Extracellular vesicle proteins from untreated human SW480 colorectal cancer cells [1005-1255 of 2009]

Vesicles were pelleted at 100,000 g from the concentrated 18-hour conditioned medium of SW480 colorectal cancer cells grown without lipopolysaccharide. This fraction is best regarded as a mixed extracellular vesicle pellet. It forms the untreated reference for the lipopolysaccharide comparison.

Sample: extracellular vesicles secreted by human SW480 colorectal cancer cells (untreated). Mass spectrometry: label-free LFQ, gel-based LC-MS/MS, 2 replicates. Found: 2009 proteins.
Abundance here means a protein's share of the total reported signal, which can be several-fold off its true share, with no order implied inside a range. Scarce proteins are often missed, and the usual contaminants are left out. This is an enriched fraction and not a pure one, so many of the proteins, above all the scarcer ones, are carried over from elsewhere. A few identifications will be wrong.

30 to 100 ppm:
{"gene_name": "ABCF1", "accession": "Q8NE71", "protein_name": "ATP-binding cassette sub-family F member 1"}
{"gene_name": "ABR", "accession": "Q12979", "protein_name": "Active breakpoint cluster region-related protein"}
{"gene_name": "ADGRG1", "accession": "Q9Y653", "protein_name": "Adhesion G-protein coupled receptor G1"}
{"gene_name": "AFDN", "accession": "P55196", "protein_name": "Afadin"}
{"gene_name": "AIDA", "accession": "Q96BJ3", "protein_name": "Axin interactor, dorsalization-associated protein"}
{"gene_name": "AIMP2", "accession": "Q13155", "protein_name": "Aminoacyl tRNA synthase complex-interacting multifunctional protein 2"}
{"gene_name": "ALDH16A1", "accession": "Q8IZ83", "protein_name": "Aldehyde dehydrogenase family 16 member A1"}
{"gene_name": "ALDH7A1", "accession": "P49419", "protein_name": "Alpha-aminoadipic semialdehyde dehydrogenase"}
{"gene_name": "ANAPC7", "accession": "Q9UJX3", "protein_name": "Anaphase-promoting complex subunit 7"}
{"gene_name": "ANKFY1", "accession": "Q9P2R3", "protein_name": "Rabankyrin-5"}
{"gene_name": "AOC1", "accession": "P19801", "protein_name": "Diamine oxidase [copper-containing]"}
{"gene_name": "AP1G1", "accession": "O43747", "protein_name": "AP-1 complex subunit gamma-1"}
{"gene_name": "AP2A2", "accession": "O94973", "protein_name": "AP-2 complex subunit alpha-2"}
{"gene_name": "APEX1", "accession": "P27695", "protein_name": "DNA repair nuclease/redox regulator APEX1"}
{"gene_name": "API5", "accession": "Q9BZZ5", "protein_name": "Apoptosis inhibitor 5"}
{"gene_name": "APMAP", "accession": "Q9HDC9", "protein_name": "Adipocyte plasma membrane-associated protein"}
{"gene_name": "ARHGAP1", "accession": "Q07960", "protein_name": "Rho GTPase-activating protein 1"}
{"gene_name": "ARHGEF1", "accession": "Q92888", "protein_name": "Rho guanine nucleotide exchange factor 1"}
{"gene_name": "ATP5F1B", "accession": "P06576", "protein_name": "ATP synthase F(1) complex subunit beta, mitochondrial"}
{"gene_name": "ATP6V0A1", "accession": "Q93050", "protein_name": "V-type proton ATPase 116 kDa subunit a 1"}
{"gene_name": "ATP6V1C1", "accession": "P21283", "protein_name": "V-type proton ATPase subunit C 1"}
{"gene_name": "ATP6V1H", "accession": "Q9UI12", "protein_name": "V-type proton ATPase subunit H"}
{"gene_name": "BIRC6", "accession": "Q9NR09", "protein_name": "Dual E2 ubiquitin-conjugating enzyme/E3 ubiquitin-protein ligase BIRC6"}
{"gene_name": "BST2", "accession": "Q10589", "protein_name": "Bone marrow stromal antigen 2"}
{"gene_name": "CACYBP", "accession": "Q9HB71", "protein_name": "Calcyclin-binding protein"}
{"gene_name": "CAPN5", "accession": "O15484", "protein_name": "Calpain-5"}
{"gene_name": "CCAR2", "accession": "Q8N163", "protein_name": "Cell cycle and apoptosis regulator protein 2"}
{"gene_name": "CD70", "accession": "P32970", "protein_name": "CD70 antigen"}
{"gene_name": "CFL2", "accession": "Q9Y281", "protein_name": "Cofilin-2"}
{"gene_name": "CHD4", "accession": "Q14839", "protein_name": "Chromodomain-helicase-DNA-binding protein 4"}
{"gene_name": "CHMP3", "accession": "Q9Y3E7", "protein_name": "Charged multivesicular body protein 3"}
{"gene_name": "CIT", "accession": "O14578", "protein_name": "Citron Rho-interacting kinase"}
{"gene_name": "CKAP5", "accession": "Q14008", "protein_name": "Cytoskeleton-associated protein 5"}
{"gene_name": "CLDN3/CLDN9/CLDN6", "accession": "O15551", "protein_name": "Claudin-3"}
{"gene_name": "CLDN4", "accession": "O14493", "protein_name": "Claudin-4"}
{"gene_name": "CNN2", "accession": "Q99439", "protein_name": "Calponin-2"}
{"gene_name": "CNNM3", "accession": "Q8NE01", "protein_name": "Metal transporter CNNM3"}
{"gene_name": "COPE", "accession": "O14579", "protein_name": "Coatomer subunit epsilon"}
{"gene_name": "COPS3", "accession": "Q9UNS2", "protein_name": "COP9 signalosome complex subunit 3"}
{"gene_name": "COPS5", "accession": "Q92905", "protein_name": "COP9 signalosome complex subunit 5"}
{"gene_name": "CORO1A", "accession": "P31146", "protein_name": "Coronin-1A"}
{"gene_name": "CSNK2A2", "accession": "P19784", "protein_name": "Casein kinase II subunit alpha'"}
{"gene_name": "CSRP1", "accession": "P21291", "protein_name": "Cysteine and glycine-rich protein 1"}
{"gene_name": "CTDSP1", "accession": "Q9GZU7", "protein_name": "Carboxy-terminal domain RNA polymerase II polypeptide A small phosphatase 1"}
{"gene_name": "DCAF7", "accession": "P61962", "protein_name": "DDB1- and CUL4-associated factor 7"}
{"gene_name": "DCPS", "accession": "Q96C86", "protein_name": "m7GpppX diphosphatase"}
{"gene_name": "DDAH2", "accession": "O95865", "protein_name": "Putative hydrolase DDAH2"}
{"gene_name": "DDX24", "accession": "Q9GZR7", "protein_name": "ATP-dependent RNA helicase DDX24"}
{"gene_name": "DDX42", "accession": "Q86XP3", "protein_name": "ATP-dependent RNA helicase DDX42"}
{"gene_name": "DDX46", "accession": "Q7L014", "protein_name": "Probable ATP-dependent RNA helicase DDX46"}
{"gene_name": "DEPDC7", "accession": "Q96QD5", "protein_name": "DEP domain-containing protein 7"}
{"gene_name": "DKK4", "accession": "Q9UBT3", "protein_name": "Dickkopf-related protein 4"}
{"gene_name": "DNAAF5", "accession": "Q86Y56", "protein_name": "Dynein axonemal assembly factor 5"}
{"gene_name": "DNAJC2", "accession": "Q99543", "protein_name": "DnaJ homolog subfamily C member 2"}
{"gene_name": "DNM1L", "accession": "O00429", "protein_name": "Dynamin-1-like protein"}
{"gene_name": "DYNC1I2", "accession": "Q13409", "protein_name": "Cytoplasmic dynein 1 intermediate chain 2"}
{"gene_name": "ECM1", "accession": "Q16610", "protein_name": "Extracellular matrix protein 1"}
{"gene_name": "EDAR", "accession": "Q9UNE0", "protein_name": "Tumor necrosis factor receptor superfamily member EDAR"}
{"gene_name": "EFR3A/EFR3B", "accession": "Q14156", "protein_name": "Protein EFR3 homolog A"}
{"gene_name": "EIF3H", "accession": "O15372", "protein_name": "Eukaryotic translation initiation factor 3 subunit H"}
{"gene_name": "EIF4B", "accession": "P23588", "protein_name": "Eukaryotic translation initiation factor 4B"}
{"gene_name": "EIF6", "accession": "P56537", "protein_name": "Eukaryotic translation initiation factor 6"}
{"gene_name": "ELP1", "accession": "O95163", "protein_name": "Elongator complex protein 1"}
{"gene_name": "EPB41", "accession": "P11171", "protein_name": "Protein 4.1"}
{"gene_name": "EPB41L5", "accession": "Q9HCM4", "protein_name": "Band 4.1-like protein 5"}
{"gene_name": "EPHB2", "accession": "P29323", "protein_name": "Ephrin type-B receptor 2"}
{"gene_name": "ERBB2/ERBB4", "accession": "P04626", "protein_name": "Receptor tyrosine-protein kinase erbB-2"}
{"gene_name": "ERBIN", "accession": "Q96RT1", "protein_name": "Erbin"}
{"gene_name": "ESYT1", "accession": "Q9BSJ8", "protein_name": "Extended synaptotagmin-1"}
{"gene_name": "ESYT2", "accession": "A0FGR8", "protein_name": "Extended synaptotagmin-2"}
{"gene_name": "EXOC4", "accession": "Q96A65", "protein_name": "Exocyst complex component 4"}
{"gene_name": "FAM3C", "accession": "Q92520", "protein_name": "Protein FAM3C"}
{"gene_name": "FAM98A", "accession": "Q8NCA5", "protein_name": "Protein FAM98A"}
{"gene_name": "FARSA", "accession": "Q9Y285", "protein_name": "Phenylalanine--tRNA ligase alpha subunit"}
{"gene_name": "FERMT1", "accession": "Q9BQL6", "protein_name": "Fermitin family homolog 1"}
{"gene_name": "FKBP5", "accession": "Q13451", "protein_name": "Peptidyl-prolyl cis-trans isomerase FKBP5"}
{"gene_name": "GAA", "accession": "P10253", "protein_name": "Lysosomal alpha-glucosidase"}
{"gene_name": "GALE", "accession": "Q14376", "protein_name": "UDP-glucose 4-epimerase"}
{"gene_name": "GAS6", "accession": "Q14393", "protein_name": "Growth arrest-specific protein 6"}
{"gene_name": "GBE1", "accession": "Q04446", "protein_name": "1,4-alpha-glucan-branching enzyme"}
{"gene_name": "GET3", "accession": "O43681", "protein_name": "ATPase GET3"}
{"gene_name": "GGCT", "accession": "O75223", "protein_name": "Gamma-glutamylcyclotransferase"}
{"gene_name": "GJB1", "accession": "P08034", "protein_name": "Gap junction beta-1 protein"}
{"gene_name": "GLIPR2", "accession": "Q9H4G4", "protein_name": "Golgi-associated plant pathogenesis-related protein 1"}
{"gene_name": "GRB2", "accession": "P62993", "protein_name": "Growth factor receptor-bound protein 2"}
{"gene_name": "H2BC21/H2BC3/H2BC17/…", "accession": "Q16778", "protein_name": "Histone H2B type 2-E"}
{"gene_name": "HINT1", "accession": "P49773", "protein_name": "Adenosine 5'-monophosphoramidase HINT1"}
{"gene_name": "HMGCS1", "accession": "Q01581", "protein_name": "Hydroxymethylglutaryl-CoA synthase, cytoplasmic"}
{"gene_name": "HNRNPA0", "accession": "Q13151", "protein_name": "Heterogeneous nuclear ribonucleoprotein A0"}
{"gene_name": "HSD17B4", "accession": "P51659", "protein_name": "Peroxisomal multifunctional enzyme type 2"}
{"gene_name": "HSPA4L", "accession": "O95757", "protein_name": "Heat shock 70 kDa protein 4L"}
{"gene_name": "HTRA1", "accession": "Q92743", "protein_name": "Serine protease HTRA1"}
{"gene_name": "IGSF3", "accession": "O75054", "protein_name": "Immunoglobulin superfamily member 3"}
{"gene_name": "IMPA1", "accession": "P29218", "protein_name": "Inositol monophosphatase 1"}
{"gene_name": "IPO4", "accession": "Q8TEX9", "protein_name": "Importin-4"}
{"gene_name": "IQGAP3", "accession": "Q86VI3", "protein_name": "Ras GTPase-activating-like protein IQGAP3"}
{"gene_name": "ISOC1", "accession": "Q96CN7", "protein_name": "Isochorismatase domain-containing protein 1"}
{"gene_name": "ITGB6", "accession": "P18564", "protein_name": "Integrin beta-6"}
{"gene_name": "KPNA3", "accession": "O00505", "protein_name": "Importin subunit alpha-4"}
{"gene_name": "KTN1", "accession": "Q86UP2", "protein_name": "Kinectin"}
{"gene_name": "LANCL2", "accession": "Q9NS86", "protein_name": "LanC-like protein 2"}
{"gene_name": "LCK", "accession": "P06239", "protein_name": "Tyrosine-protein kinase Lck"}
{"gene_name": "LCP1", "accession": "P13796", "protein_name": "Plastin-2"}
{"gene_name": "LIG3", "accession": "P49916", "protein_name": "DNA ligase 3"}
{"gene_name": "LIPG", "accession": "Q9Y5X9", "protein_name": "Endothelial lipase"}
{"gene_name": "LMAN1", "accession": "P49257", "protein_name": "Protein ERGIC-53"}
{"gene_name": "LRBA", "accession": "P50851", "protein_name": "Lipopolysaccharide-responsive and beige-like anchor protein"}
{"gene_name": "LYPLA1", "accession": "O75608", "protein_name": "Acyl-protein thioesterase 1"}
{"gene_name": "MACROH2A2", "accession": "Q9P0M6", "protein_name": "Core histone macro-H2A.2"}
{"gene_name": "MAL2", "accession": "Q969L2", "protein_name": "Protein MAL2"}
{"gene_name": "MAP2K2", "accession": "P36507", "protein_name": "Dual specificity mitogen-activated protein kinase kinase 2"}
{"gene_name": "MAP4K4", "accession": "O95819", "protein_name": "Mitogen-activated protein kinase kinase kinase kinase 4"}
{"gene_name": "MAPKAPK3", "accession": "Q16644", "protein_name": "MAP kinase-activated protein kinase 3"}
{"gene_name": "MARCKS", "accession": "P29966", "protein_name": "Myristoylated alanine-rich C-kinase substrate"}
{"gene_name": "MARCKSL1", "accession": "P49006", "protein_name": "MARCKS-related protein"}
{"gene_name": "MEMO1", "accession": "Q9Y316", "protein_name": "Protein MEMO1"}
{"gene_name": "METAP2", "accession": "P50579", "protein_name": "Methionine aminopeptidase 2"}
{"gene_name": "METTL9", "accession": "Q9H1A3", "protein_name": "Protein-L-histidine N-pros-methyltransferase"}
{"gene_name": "MGAT5/CCDC126", "accession": "Q09328", "protein_name": "Alpha-1,6-mannosylglycoprotein 6-beta-N-acetylglucosaminyltransferase A"}
{"gene_name": "MIF", "accession": "P14174", "protein_name": "Macrophage migration inhibitory factor"}
{"gene_name": "MMP14", "accession": "P50281", "protein_name": "Matrix metalloproteinase-14"}
{"gene_name": "MOB1A", "accession": "Q9H8S9", "protein_name": "MOB kinase activator 1A"}
{"gene_name": "MOV10", "accession": "Q9HCE1", "protein_name": "Helicase MOV-10"}
{"gene_name": "MPP7", "accession": "Q5T2T1", "protein_name": "MAGUK p55 subfamily member 7"}
{"gene_name": "MST1R", "accession": "Q04912", "protein_name": "Macrophage-stimulating protein receptor"}
{"gene_name": "MTAP", "accession": "Q13126", "protein_name": "S-methyl-5'-thioadenosine phosphorylase"}
{"gene_name": "MTOR", "accession": "P42345", "protein_name": "Serine/threonine-protein kinase mTOR"}
{"gene_name": "MYBBP1A", "accession": "Q9BQG0", "protein_name": "Myb-binding protein 1A"}
{"gene_name": "NAGK", "accession": "Q9UJ70", "protein_name": "N-acetyl-D-glucosamine kinase"}
{"gene_name": "NCAM1", "accession": "P13591", "protein_name": "Neural cell adhesion molecule 1"}
{"gene_name": "NCAPD2/FKBP4", "accession": "Q15021", "protein_name": "Condensin complex subunit 1"}
{"gene_name": "NECTIN2", "accession": "Q92692", "protein_name": "Nectin-2"}
{"gene_name": "NEU1", "accession": "Q99519", "protein_name": "Sialidase-1"}
{"gene_name": "NOTCH2/NOTCH2NLA", "accession": "Q04721", "protein_name": "Neurogenic locus notch homolog protein 2"}
{"gene_name": "NPTN", "accession": "Q9Y639", "protein_name": "Neuroplastin"}
{"gene_name": "NRP1", "accession": "O14786", "protein_name": "Neuropilin-1"}
{"gene_name": "NXF1", "accession": "Q9UBU9", "protein_name": "Nuclear RNA export factor 1"}
{"gene_name": "OSBP", "accession": "P22059", "protein_name": "Oxysterol-binding protein 1"}
{"gene_name": "OXR1", "accession": "Q8N573", "protein_name": "Oxidation resistance protein 1"}
{"gene_name": "PAFAH1B3", "accession": "Q15102", "protein_name": "Platelet-activating factor acetylhydrolase IB subunit alpha1"}
{"gene_name": "PARVA", "accession": "Q9NVD7", "protein_name": "Alpha-parvin"}
{"gene_name": "PDGFA", "accession": "P04085", "protein_name": "Platelet-derived growth factor subunit A"}
{"gene_name": "PDS5B", "accession": "Q9NTI5", "protein_name": "Sister chromatid cohesion protein PDS5 homolog B"}
{"gene_name": "PELP1", "accession": "Q8IZL8", "protein_name": "Proline-, glutamic acid- and leucine-rich protein 1"}
{"gene_name": "PEX5", "accession": "P50542", "protein_name": "Peroxisomal targeting signal 1 receptor"}
{"gene_name": "PGLS", "accession": "O95336", "protein_name": "6-phosphogluconolactonase"}
{"gene_name": "PGM3", "accession": "O95394", "protein_name": "Phosphoacetylglucosamine mutase"}
{"gene_name": "PGP", "accession": "A6NDG6", "protein_name": "Glycerol-3-phosphate phosphatase"}
{"gene_name": "PKN2", "accession": "Q16513", "protein_name": "Serine/threonine-protein kinase N2"}
{"gene_name": "PKP4/CTNND2", "accession": "Q99569", "protein_name": "Plakophilin-4"}
{"gene_name": "PLTP", "accession": "P55058", "protein_name": "Phospholipid transfer protein"}
{"gene_name": "PLXNB1", "accession": "O43157", "protein_name": "Plexin-B1"}
{"gene_name": "POLR2A", "accession": "P24928", "protein_name": "DNA-directed RNA polymerase II subunit RPB1"}
{"gene_name": "POP1", "accession": "Q99575", "protein_name": "Ribonucleases P/MRP protein subunit POP1"}
{"gene_name": "PPID", "accession": "Q08752", "protein_name": "Peptidyl-prolyl cis-trans isomerase D"}
{"gene_name": "PPL", "accession": "O60437", "protein_name": "Periplakin"}
{"gene_name": "PPM1G", "accession": "O15355", "protein_name": "Protein phosphatase 1G"}
{"gene_name": "PPP1R7", "accession": "Q15435", "protein_name": "Protein phosphatase 1 regulatory subunit 7"}
{"gene_name": "PPP3CA", "accession": "Q08209", "protein_name": "Protein phosphatase 3 catalytic subunit alpha"}
{"gene_name": "PPP5C", "accession": "P53041", "protein_name": "Serine/threonine-protein phosphatase 5"}
{"gene_name": "PRKAR1A", "accession": "P10644", "protein_name": "cAMP-dependent protein kinase type I-alpha regulatory subunit"}
{"gene_name": "PRPF6", "accession": "O94906", "protein_name": "Pre-mRNA-processing factor 6"}
{"gene_name": "PRSS56", "accession": "P0CW18", "protein_name": "Serine protease 56"}
{"gene_name": "PSMA2", "accession": "P25787", "protein_name": "Proteasome subunit alpha type-2"}
{"gene_name": "PSMA3", "accession": "P25788", "protein_name": "Proteasome subunit alpha type-3"}
{"gene_name": "PSMA5", "accession": "P28066", "protein_name": "Proteasome subunit alpha type-5"}
{"gene_name": "PSPC1", "accession": "Q8WXF1", "protein_name": "Paraspeckle component 1"}
{"gene_name": "PTPA", "accession": "Q15257", "protein_name": "Serine/threonine-protein phosphatase 2A activator"}
{"gene_name": "PTPN11", "accession": "Q06124", "protein_name": "Tyrosine-protein phosphatase non-receptor type 11"}
{"gene_name": "PTPRK", "accession": "Q15262", "protein_name": "Receptor-type tyrosine-protein phosphatase kappa"}
{"gene_name": "PURA", "accession": "Q00577", "protein_name": "Transcriptional activator protein Pur-alpha"}
{"gene_name": "PURB/PURG", "accession": "Q96QR8", "protein_name": "Transcriptional regulator protein Pur-beta"}
{"gene_name": "PUS7", "accession": "Q96PZ0", "protein_name": "Pseudouridylate synthase 7 homolog"}
{"gene_name": "QNG1", "accession": "Q5T6V5", "protein_name": "Queuosine 5'-phosphate N-glycosylase/hydrolase"}
{"gene_name": "RAB8A", "accession": "P61006", "protein_name": "Ras-related protein Rab-8A"}
{"gene_name": "RAD23B", "accession": "P54727", "protein_name": "UV excision repair protein RAD23 homolog B"}
{"gene_name": "RALA", "accession": "P11233", "protein_name": "Ras-related protein Ral-A"}
{"gene_name": "RBM25", "accession": "P49756", "protein_name": "RNA-binding protein 25"}
{"gene_name": "RBP1", "accession": "P09455", "protein_name": "Retinol-binding protein 1"}
{"gene_name": "RHBDF2", "accession": "Q6PJF5", "protein_name": "Inactive rhomboid protein 2"}
{"gene_name": "RHOB", "accession": "P62745", "protein_name": "Rho-related GTP-binding protein RhoB"}
{"gene_name": "RHOF", "accession": "Q9HBH0", "protein_name": "Rho-related GTP-binding protein RhoF"}
{"gene_name": "RNF149", "accession": "Q8NC42", "protein_name": "E3 ubiquitin-protein ligase RNF149"}
{"gene_name": "RNPEP", "accession": "Q9H4A4", "protein_name": "Aminopeptidase B"}
{"gene_name": "RPA2", "accession": "P15927", "protein_name": "Replication protein A 32 kDa subunit"}
{"gene_name": "RPL10/RPL10L", "accession": "P27635", "protein_name": "Large ribosomal subunit protein uL16"}
{"gene_name": "RPL13A/RPL13AP3", "accession": "P40429", "protein_name": "Large ribosomal subunit protein uL13"}
{"gene_name": "RPL19", "accession": "P84098", "protein_name": "Large ribosomal subunit protein eL19"}
{"gene_name": "RPL27", "accession": "P61353", "protein_name": "Large ribosomal subunit protein eL27"}
{"gene_name": "RPL28", "accession": "P46779", "protein_name": "Large ribosomal subunit protein eL28"}
{"gene_name": "RPL35A", "accession": "P18077", "protein_name": "Large ribosomal subunit protein eL33"}
{"gene_name": "RPN1", "accession": "P04843", "protein_name": "Dolichyl-diphosphooligosaccharide--protein glycosyltransferase subunit 1"}
{"gene_name": "RPS12", "accession": "P25398", "protein_name": "Small ribosomal subunit protein eS12"}
{"gene_name": "RPS13", "accession": "P62277", "protein_name": "Small ribosomal subunit protein uS15"}
{"gene_name": "RPS15A", "accession": "P62244", "protein_name": "Small ribosomal subunit protein uS8"}
{"gene_name": "RPS16", "accession": "P62249", "protein_name": "Small ribosomal subunit protein uS9"}
{"gene_name": "RPS20", "accession": "P60866", "protein_name": "Small ribosomal subunit protein uS10"}
{"gene_name": "RPS27", "accession": "P42677", "protein_name": "Small ribosomal subunit protein eS27"}
{"gene_name": "RPS5", "accession": "P46782", "protein_name": "Small ribosomal subunit protein uS7"}
{"gene_name": "RPS6KA3/MAST3/MAST1/…", "accession": "P51812", "protein_name": "Ribosomal protein S6 kinase alpha-3"}
{"gene_name": "RPS7", "accession": "P62081", "protein_name": "Small ribosomal subunit protein eS7"}
{"gene_name": "RPS9", "accession": "P46781", "protein_name": "Small ribosomal subunit protein uS4"}
{"gene_name": "SAE1", "accession": "Q9UBE0", "protein_name": "SUMO-activating enzyme subunit 1"}
{"gene_name": "SARG", "accession": "Q9BW04", "protein_name": "Specifically androgen-regulated gene protein"}
{"gene_name": "SARNP", "accession": "P82979", "protein_name": "SAP domain-containing ribonucleoprotein"}
{"gene_name": "SEC13", "accession": "P55735", "protein_name": "Protein SEC13 homolog"}
{"gene_name": "SEC16A", "accession": "O15027", "protein_name": "Protein transport protein Sec16A"}
{"gene_name": "SEC23A", "accession": "Q15436", "protein_name": "Protein transport protein Sec23A"}
{"gene_name": "SEPTIN6", "accession": "Q14141", "protein_name": "Septin-6"}
{"gene_name": "SF1", "accession": "Q15637", "protein_name": "Splicing factor 1"}
{"gene_name": "SGTA", "accession": "O43765", "protein_name": "Small glutamine-rich tetratricopeptide repeat-containing protein alpha"}
{"gene_name": "SH3GL1/SH3GL2", "accession": "Q99961", "protein_name": "Endophilin-A2"}
{"gene_name": "SHPK", "accession": "Q9UHJ6", "protein_name": "Sedoheptulokinase"}
{"gene_name": "SKIC3", "accession": "Q6PGP7", "protein_name": "Superkiller complex protein 3"}
{"gene_name": "SLC25A5/SLC25A31", "accession": "P05141", "protein_name": "ADP/ATP translocase 2"}
{"gene_name": "SLC29A2", "accession": "Q14542", "protein_name": "Equilibrative nucleoside transporter 2"}
{"gene_name": "SLC43A3", "accession": "Q8NBI5", "protein_name": "Equilibrative nucleobase transporter 1"}
{"gene_name": "SLC4A2", "accession": "P04920", "protein_name": "Anion exchange protein 2"}
{"gene_name": "SLC7A6", "accession": "Q92536", "protein_name": "Y+L amino acid transporter 2"}
{"gene_name": "SLCO4A1", "accession": "Q96BD0", "protein_name": "Solute carrier organic anion transporter family member 4A1"}
{"gene_name": "SMU1", "accession": "Q2TAY7", "protein_name": "WD40 repeat-containing protein SMU1"}
{"gene_name": "SNX9", "accession": "Q9Y5X1", "protein_name": "Sorting nexin-9"}
{"gene_name": "SPTBN2", "accession": "O15020", "protein_name": "Spectrin beta chain, non-erythrocytic 2"}
{"gene_name": "SRP72", "accession": "O76094", "protein_name": "Signal recognition particle subunit SRP72"}
{"gene_name": "SRSF3", "accession": "P84103", "protein_name": "Serine/arginine-rich splicing factor 3"}
{"gene_name": "STAM", "accession": "Q92783", "protein_name": "Signal transducing adapter molecule 1"}
{"gene_name": "STUB1", "accession": "Q9UNE7", "protein_name": "E3 ubiquitin-protein ligase CHIP"}
{"gene_name": "STX7", "accession": "O15400", "protein_name": "Syntaxin-7"}
{"gene_name": "SWAP70", "accession": "Q9UH65", "protein_name": "Switch-associated protein 70"}
{"gene_name": "TGOLN2", "accession": "O43493", "protein_name": "Trans-Golgi network integral membrane protein 2"}
{"gene_name": "TIAL1", "accession": "Q01085", "protein_name": "Nucleolysin TIAR"}
{"gene_name": "TLE3", "accession": "Q04726", "protein_name": "Transducin-like enhancer protein 3"}
{"gene_name": "TM9SF2", "accession": "Q99805", "protein_name": "Transmembrane 9 superfamily member 2"}
{"gene_name": "TMEM59", "accession": "Q9BXS4", "protein_name": "Transmembrane protein 59"}
{"gene_name": "TNFRSF11B", "accession": "O00300", "protein_name": "Tumor necrosis factor receptor superfamily member 11B"}
{"gene_name": "TTYH3", "accession": "Q9C0H2", "protein_name": "Protein tweety homolog 3"}
{"gene_name": "TUBG1/TUBG2", "accession": "P23258", "protein_name": "Tubulin gamma-1 chain"}
{"gene_name": "TXN", "accession": "P10599", "protein_name": "Thioredoxin"}
{"gene_name": "TXNDC5", "accession": "Q8NBS9", "protein_name": "Thioredoxin domain-containing protein 5"}
{"gene_name": "TXNL1", "accession": "O43396", "protein_name": "Thioredoxin-like protein 1"}
{"gene_name": "UBA6", "accession": "A0AVT1", "protein_name": "Ubiquitin-like modifier-activating enzyme 6"}
{"gene_name": "UBE2N", "accession": "P61088", "protein_name": "Ubiquitin-conjugating enzyme E2 N"}
{"gene_name": "UCHL3", "accession": "P15374", "protein_name": "Ubiquitin carboxyl-terminal hydrolase isozyme L3"}
{"gene_name": "USHBP1", "accession": "Q8N6Y0", "protein_name": "Harmonin-binding protein USHBP1"}
{"gene_name": "USP6NL", "accession": "Q92738", "protein_name": "USP6 N-terminal-like protein"}
{"gene_name": "VAMP8", "accession": "Q9BV40", "protein_name": "Vesicle-associated membrane protein 8"}
{"gene_name": "VPS37B", "accession": "Q9H9H4", "protein_name": "Vacuolar protein sorting-associated protein 37B"}
{"gene_name": "WDR82", "accession": "Q6UXN9", "protein_name": "WD repeat-containing protein 82"}
{"gene_name": "XPOT", "accession": "O43592", "protein_name": "Exportin-T"}
{"gene_name": "XRN2", "accession": "Q9H0D6", "protein_name": "5'-3' exoribonuclease 2"}
{"gene_name": "ZDHHC20", "accession": "Q5W0Z9", "protein_name": "Palmitoyltransferase ZDHHC20"}